Danio rerio smek1 – Serine/threonine-protein phosphatase 4 regulatory subunit 3

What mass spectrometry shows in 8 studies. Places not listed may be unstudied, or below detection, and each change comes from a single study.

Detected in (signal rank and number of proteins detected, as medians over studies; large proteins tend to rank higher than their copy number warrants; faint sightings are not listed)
* larva [#1500 of 6000 (1 study)]
* sperm [#1400 of 4700 (1 study)]
* PAC2 cells [#1700 of 6400 (1 study)]
* embryo [#1800 of 5700 (2 studies, 1600 to 2000)]
* liver [#2200 of 5200 (1 study)]
* atrium [#2800 of 5300 (1 study)]
* ventricle [#2900 of 5000 (1 study)]
* larval trunk [#3600 of 6800 (1 study)]